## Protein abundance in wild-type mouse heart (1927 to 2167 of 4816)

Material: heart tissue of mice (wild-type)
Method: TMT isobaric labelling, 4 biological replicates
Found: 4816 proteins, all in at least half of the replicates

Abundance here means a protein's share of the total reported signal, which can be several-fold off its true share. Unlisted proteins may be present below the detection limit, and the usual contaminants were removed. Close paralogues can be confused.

Smtn (Smoothelin): 31 ppm; Farsa (Phenylalanine--tRNA ligase alpha subunit): 31 ppm; Serpinf2 (Alpha-2-antiplasmin): 31 ppm; Cfhr4 (Complement factor H-related 4): 31 ppm; Rtn2 (Reticulon-2): 31 ppm; Prpsap2 (Phosphoribosyl pyrophosphate synthase-associated protein 2): 31 ppm; Rpl36a (Large ribosomal subunit protein eL42): 31 ppm; Synj1 (Synaptojanin-1): 30 ppm; Rragc (Ras-related GTP-binding protein C): 30 ppm; Mrps6 (Small ribosomal subunit protein bS6m): 30 ppm; Lrrfip2 (Leucine-rich repeat flightless-interacting protein 2): 30 ppm; Gripap1 (GRIP1-associated protein 1): 30 ppm; Dnajc7 (DnaJ homolog subfamily C member 7): 30 ppm; Lcmt1 (Leucine carboxyl methyltransferase 1): 30 ppm; Hdhd5 (Haloacid dehalogenase-like hydrolase domain-containing 5): 30 ppm; Qrsl1 (Glutamyl-tRNA(Gln) amidotransferase subunit A, mitochondrial): 30 ppm; Phpt1 (14 kDa phosphohistidine phosphatase): 30 ppm; Mrpl38 (Large ribosomal subunit protein mL38): 30 ppm; Timmdc1 (Complex I assembly factor TIMMDC1, mitochondrial): 30 ppm; Enah (Protein enabled homolog): 30 ppm; Mrpl43 (Large ribosomal subunit protein mL43): 30 ppm; Cmas (N-acylneuraminate cytidylyltransferase): 30 ppm; Nudt8 (Mitochondrial coenzyme A diphosphatase NUDT8): 30 ppm.
Cdnf (Cerebral dopamine neurotrophic factor): 30 ppm; Mylk (Myosin light chain kinase, smooth muscle): 30 ppm; Cox19 (Cytochrome c oxidase assembly protein COX19): 30 ppm; Entpd1 (Ectonucleoside triphosphate diphosphohydrolase 1): 30 ppm; Cend1 (Cell cycle exit and neuronal differentiation protein 1): 30 ppm; Ewsr1 (RNA-binding protein EWS): 30 ppm; Mrpl9 (Large ribosomal subunit protein bL9m): 30 ppm; Nln (Neurolysin, mitochondrial): 30 ppm; Gng12 (Guanine nucleotide-binding protein G(I)/G(S)/G(O) subunit gamma-12): 30 ppm; Parl (Presenilin-associated rhomboid-like protein, mitochondrial): 30 ppm; Nars2 (Asparaginyl-tRNA synthetase): 30 ppm; Tmem109 (Voltage-gated monoatomic cation channel TMEM109): 30 ppm; Rpn2 (Dolichyl-diphosphooligosaccharide--protein glycosyltransferase subunit 2): 30 ppm; Heatr5b (HEAT repeat-containing protein 5B): 30 ppm; Cox6a1 (Cytochrome c oxidase subunit 6A1, mitochondrial): 30 ppm; Smarcc2 (SWI/SNF complex subunit SMARCC2): 29 ppm; Aqp1 (Aquaporin-1): 29 ppm; Tmx3 (Protein disulfide-isomerase TMX3): 29 ppm; Tuba1a (Tubulin alpha-1A chain): 29 ppm; Mapk14 (Mitogen-activated protein kinase 14): 29 ppm; Lamp2 (Lysosome-associated membrane glycoprotein 2): 29 ppm; Erap1 (Endoplasmic reticulum aminopeptidase 1): 29 ppm; Myl4 (Myosin light chain 4): 29 ppm.
Tmed2 (Transmembrane emp24 domain-containing protein 2): 29 ppm; Phyh (Phytanoyl-CoA dioxygenase, peroxisomal): 29 ppm; Limch1 (LIM and calponin homology domains-containing protein 1): 29 ppm; Api5 (Apoptosis inhibitor 5): 29 ppm; Afg3l1 (Mitochondrial inner membrane m-AAA protease component AFG3L1): 29 ppm; Raly (RNA-binding protein Raly): 29 ppm; 2310061I04Rik (RIKEN cDNA 2310061I04 gene): 29 ppm; Eif4e (Eukaryotic translation initiation factor 4E): 29 ppm; Mical1 ([F-actin]-monooxygenase MICAL1): 29 ppm; Gstm7 (Glutathione S-transferase Mu 7): 29 ppm; Yme1l1 (ATP-dependent zinc metalloprotease YME1L1): 29 ppm; Arhgap31 (Rho GTPase-activating protein 31): 29 ppm; Nudt13 (NAD(P)H pyrophosphatase NUDT13, mitochondrial): 29 ppm; Pcna (Proliferating cell nuclear antigen): 29 ppm; Smc3 (Structural maintenance of chromosomes protein 3): 29 ppm; Pnp (Purine nucleoside phosphorylase): 29 ppm; Dync1li2 (Cytoplasmic dynein 1 light intermediate chain 2): 29 ppm; Psip1 (PC4 and SFRS1-interacting protein): 29 ppm; Arhgdib (Rho GDP-dissociation inhibitor 2): 29 ppm; Thop1 (Thimet oligopeptidase): 28 ppm; Atp5c1 (ATP synthase subunit gamma): 28 ppm; Arih1 (E3 ubiquitin-protein ligase ARIH1): 28 ppm; Cnpy2 (Protein canopy homolog 2): 28 ppm.
Pdxk (Pyridoxal kinase): 28 ppm; Impdh2 (Inosine-5'-monophosphate dehydrogenase 2): 28 ppm; Taf15 (TAF15 RNA polymerase II, TATA box binding protein (TBP)-associated factor): 28 ppm; Hgs (Hepatocyte growth factor-regulated tyrosine kinase substrate): 28 ppm; Ublcp1 (Ubiquitin-like domain-containing CTD phosphatase 1): 28 ppm; Sars2 (Serine--tRNA ligase, mitochondrial): 28 ppm; Chmp2a (Charged multivesicular body protein 2a): 28 ppm; Surf1 (Surfeit locus protein 1): 28 ppm; Cnbp (CCHC-type zinc finger nucleic acid binding protein): 28 ppm; Rars2 (Probable arginine--tRNA ligase, mitochondrial): 28 ppm; Sun2 (SUN domain-containing protein 2): 28 ppm; Stxbp3 (Syntaxin-binding protein 3): 28 ppm; Txnrd3 (Thioredoxin reductase 3): 28 ppm; Hspb2 (Heat shock protein beta-2): 28 ppm; Mtdh (Protein LYRIC): 28 ppm; Sh3bgrl (Adapter Sh3bgrl): 28 ppm; Macf1 (Microtubule-actin cross-linking factor 1, isoforms 1/2/3/4): 28 ppm; Hmgn1 (Non-histone chromosomal protein HMG-14): 28 ppm; Fkbp1a (Peptidyl-prolyl cis-trans isomerase FKBP1A): 28 ppm; Atp6v1f (V-type proton ATPase subunit F): 28 ppm; Phkg1 (Phosphorylase b kinase gamma catalytic chain, skeletal muscle/heart isoform): 28 ppm; Atp1b3 (Sodium/potassium-transporting ATPase subunit beta-3): 27 ppm; Ctnna3 (Catenin alpha-3): 27 ppm.
Rbm14 (RNA-binding protein 14): 27 ppm; Gclm (Glutamate--cysteine ligase regulatory subunit): 27 ppm; Emc7 (Endoplasmic reticulum membrane protein complex subunit 7): 27 ppm; Nol3 (Nucleolar protein 3): 27 ppm; C7 (Complement component C7): 27 ppm; Wbp2 (WW domain-binding protein 2): 27 ppm; Mprip (Myosin phosphatase Rho-interacting protein): 27 ppm; Mrpl48 (Large ribosomal subunit protein mL48): 27 ppm; Emd (Emerin): 27 ppm; Rps6ka3 (Ribosomal protein S6 kinase alpha-3): 27 ppm; Aimp2 (Aminoacyl tRNA synthase complex-interacting multifunctional protein 2): 27 ppm; Ccdc141 (Coiled-coil domain-containing protein 141): 27 ppm; Syne2 (Nesprin-2): 27 ppm; Rbm39 (RNA-binding protein 39): 27 ppm; Orm1/Orm2 (Alpha-1-acid glycoprotein 1): 27 ppm; Them4 (Acyl-coenzyme A thioesterase THEM4): 27 ppm; Stx12 (Syntaxin-12): 27 ppm; Cmbl (Carboxymethylenebutenolidase homolog): 27 ppm; Timm17a (Mitochondrial import inner membrane translocase subunit Tim17-A): 27 ppm; Gcsh (Glycine cleavage system H protein, mitochondrial): 27 ppm; Mybbp1a (Myb-binding protein 1A): 27 ppm; Nes (Nestin): 27 ppm; Mesd (LRP chaperone MESD): 27 ppm.
Bcas2 (Pre-mRNA-splicing factor SPF27): 27 ppm; Prkg1 (cGMP-dependent protein kinase 1): 27 ppm; Cryz (Quinone oxidoreductase): 27 ppm; Fau (Ubiquitin-like FUBI-ribosomal protein eS30 fusion protein): 27 ppm; Uros (Uroporphyrinogen-III synthase): 27 ppm; Pds5b (Sister chromatid cohesion protein PDS5 homolog B): 26 ppm; Tjp1 (Tight junction protein 1): 26 ppm; Cmc1 (COX assembly mitochondrial protein homolog): 26 ppm; Sf1 (Splicing factor 1): 26 ppm; Plod1 (Procollagen-lysine,2-oxoglutarate 5-dioxygenase 1): 26 ppm; Ambp (Protein AMBP): 26 ppm; Isoc1 (Isochorismatase domain-containing protein 1): 26 ppm; Cd9 (CD9 antigen): 26 ppm; Ighv1-81 (Immunoglobulin heavy variable 1-81): 26 ppm; Itga2b (Integrin alpha-IIb): 26 ppm; Psmg1 (Proteasome assembly chaperone 1): 26 ppm; Trnt1 (CCA tRNA nucleotidyltransferase 1, mitochondrial): 26 ppm; Svil (Supervillin): 26 ppm; Naa25 (N-alpha-acetyltransferase 25, NatB auxiliary subunit): 26 ppm; Sepsecs (O-phosphoseryl-tRNA(Sec) selenium transferase): 26 ppm; Metap1 (Methionine aminopeptidase 1): 26 ppm; Tsn (Translin): 26 ppm; Tmsb10 (Thymosin beta-10): 26 ppm.
Cbx1 (Chromobox protein homolog 1): 26 ppm; Bpgm (Bisphosphoglycerate mutase): 26 ppm; Sord (Sorbitol dehydrogenase): 26 ppm; Brk1 (Protein BRICK1): 26 ppm; Ykt6 (Synaptobrevin homolog YKT6): 26 ppm; Txn2 (Thioredoxin, mitochondrial): 26 ppm; Bzw1 (eIF5-mimic protein 2): 26 ppm; Eif3k (Eukaryotic translation initiation factor 3 subunit K): 26 ppm; Rnpep (Aminopeptidase B): 26 ppm; Serpinb9 (Leukocyte elastase inhibitor): 26 ppm; Luc7l3 (Luc7-like protein 3): 26 ppm; Homer2 (Homer protein homolog 2): 25 ppm; Enpp4 (Bis(5'-adenosyl)-triphosphatase enpp4): 25 ppm; Eif2a (Eukaryotic translation initiation factor 2A): 25 ppm; Snrpd3 (Small nuclear ribonucleoprotein Sm D3): 25 ppm; Luc7l2 (Putative RNA-binding protein Luc7-like 2): 25 ppm; Rbp1 (Retinol-binding protein 1): 25 ppm; Nudt6 (Nucleoside diphosphate-linked moiety X motif 6): 25 ppm; Cd47 (Leukocyte surface antigen CD47): 25 ppm; Acss2 (Acetyl-coenzyme A synthetase, cytoplasmic): 25 ppm; Lrrc57 (Leucine-rich repeat-containing protein 57): 25 ppm; Abcc9 (ATP-binding cassette sub-family C member 9): 25 ppm; Csrp1 (Cysteine and glycine-rich protein 1): 25 ppm.
U2af2 (Splicing factor U2AF 65 kDa subunit): 25 ppm; Myo5a (Unconventional myosin-Va): 25 ppm; Uba3 (NEDD8-activating enzyme E1 catalytic subunit): 25 ppm; Pomt2 (Protein O-mannosyl-transferase 2): 25 ppm; Pcsk1n (ProSAAS): 25 ppm; Abcf2 (ATP-binding cassette sub-family F member 2): 25 ppm; Arf5 (ADP-ribosylation factor 5): 25 ppm; Mrpl40 (Large ribosomal subunit protein mL40): 25 ppm; Iigp1 (Interferon-inducible GTPase 1): 25 ppm; Fmo2 (Dimethylaniline monooxygenase [N-oxide-forming] 2): 25 ppm; Sdf2 (Stromal cell-derived factor 2): 25 ppm; Pfkfb2 (6-phosphofructo-2-kinase/fructose-2,6-bisphosphatase 2): 25 ppm; Ighv1-18 (Immunoglobulin heavy variable V1-18): 25 ppm; Myadm (Myeloid-associated differentiation marker): 25 ppm; Aarsd1 (Alanyl-tRNA editing protein Aarsd1): 25 ppm; Abhd16a (Phosphatidylserine lipase ABHD16A): 25 ppm; Pcp4l1 (Purkinje cell protein 4-like protein 1): 25 ppm; Acsl6 (Long-chain-fatty-acid--CoA ligase 6): 25 ppm; Afm (Afamin): 25 ppm; Dmtn (Dematin): 25 ppm; Lrrfip1 (Leucine-rich repeat flightless-interacting protein 1): 25 ppm; Tagln3 (Transgelin-3): 25 ppm; Mtpn (Myotrophin): 25 ppm.
Tomm6 (Mitochondrial import receptor subunit TOM6 homolog): 25 ppm; Spart (Spartin): 25 ppm; Atpaf2 (ATP synthase mitochondrial F1 complex assembly factor 2): 25 ppm; Adgrf5 (Adhesion G protein-coupled receptor F5): 25 ppm; M6pr (Cation-dependent mannose-6-phosphate receptor): 25 ppm; Perm1 (PGC-1 and ERR-induced regulator in muscle protein 1): 25 ppm; Snx27 (Sorting nexin-27): 25 ppm; Rbm3 (RNA-binding protein 3): 25 ppm; Col14a1 (Collagen alpha-1(XIV) chain): 25 ppm; Pon3 (Serum paraoxonase/lactonase 3): 24 ppm; FAM120A (Constitutive coactivator of PPAR-gamma-like protein 1): 24 ppm; Sec22b (Vesicle-trafficking protein SEC22b): 24 ppm; Naalad2 (N-acetylated-alpha-linked acidic dipeptidase 2): 24 ppm; Vwf (von Willebrand factor): 24 ppm; Wdfy4 (WD repeat- and FYVE domain-containing protein 4): 24 ppm; Dynll1 (Dynein light chain 1, cytoplasmic): 24 ppm; Actl6a (Actin-like protein 6A): 24 ppm; Snrnp40 (U5 small nuclear ribonucleoprotein 40 kDa protein): 24 ppm; Ccdc47 (PAT complex subunit CCDC47): 24 ppm; Efemp1 (EGF-containing fibulin-like extracellular matrix protein 1): 24 ppm; Gadd45gip1 (Large ribosomal subunit protein mL64): 24 ppm; Lancl1 (Glutathione S-transferase LANCL1): 24 ppm; Rab5c (Ras-related protein Rab-5C): 24 ppm.
S100a9 (Protein S100-A9): 24 ppm; Drg2 (Developmentally-regulated GTP-binding protein 2): 24 ppm; Eps15 (Epidermal growth factor receptor substrate 15): 24 ppm; Fam98b (Protein FAM98B): 24 ppm; Mmrn2 (Multimerin-2): 24 ppm; Lamtor2 (Ragulator complex protein LAMTOR2): 24 ppm; Usp47 (Ubiquitin carboxyl-terminal hydrolase 47): 24 ppm; Mpst (3-mercaptopyruvate sulfurtransferase): 24 ppm; Prune1 (Exopolyphosphatase PRUNE1): 24 ppm; Hars2 (Histidine--tRNA ligase, mitochondrial): 24 ppm; Lmf1 (Lipase maturation factor 1): 24 ppm; Coro7 (Coronin-7): 24 ppm; Sorbs3 (Vinexin): 24 ppm; Stx7 (Syntaxin-7): 24 ppm; Ppp1r12c (Protein phosphatase 1 regulatory subunit 12C): 24 ppm; Ahnak2: 24 ppm; Nek7 (Serine/threonine-protein kinase Nek7): 24 ppm; Ubr2 (E3 ubiquitin-protein ligase UBR2): 24 ppm; Mrps16 (Small ribosomal subunit protein bS16m): 24 ppm; F13b (Coagulation factor XIII B chain): 24 ppm; Cd5l (CD5 antigen-like): 24 ppm; Mtch1 (Mitochondrial carrier homolog 1): 24 ppm; Hdhd2 (Haloacid dehalogenase-like hydrolase domain-containing protein 2): 24 ppm.
Aldh3a2 (Aldehyde dehydrogenase family 3 member A2): 24 ppm; Srp68 (Signal recognition particle subunit SRP68): 24 ppm; Acy1 (Aminoacylase-1): 24 ppm; Hypk (Huntingtin-interacting protein K): 24 ppm; Nfasc (Neurofascin): 24 ppm; Coq4 (Ubiquinone biosynthesis protein COQ4 homolog, mitochondrial): 24 ppm; Dnaja1 (DnaJ homolog subfamily A member 1): 24 ppm; Ca3 (Carbonic anhydrase 3): 24 ppm; Ciapin1 (Anamorsin): 24 ppm; Ythdf3 (YTH domain-containing family protein 3): 24 ppm; Herc4 (Probable E3 ubiquitin-protein ligase HERC4): 23 ppm.